TG 18:1_20:2_24:1

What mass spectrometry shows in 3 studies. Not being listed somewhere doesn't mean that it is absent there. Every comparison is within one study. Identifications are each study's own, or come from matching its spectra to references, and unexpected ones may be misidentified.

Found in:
- Angus cells (Canis lupus familiaris)  1 study
- C2 cells (Canis lupus familiaris)  1 study
- CMT12 cells (Canis lupus familiaris)  1 study
- CMT27 cells (Canis lupus familiaris)  1 study
- Tyler1 cells (Canis lupus familiaris)  1 study
- Hep3B cells (Homo sapiens)  1 study

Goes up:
- adipose tissue of wild-caught male Mozambique tilapia from Loskop Dam; pansteatitis vs healthy, in males: 1.6-fold (n=9)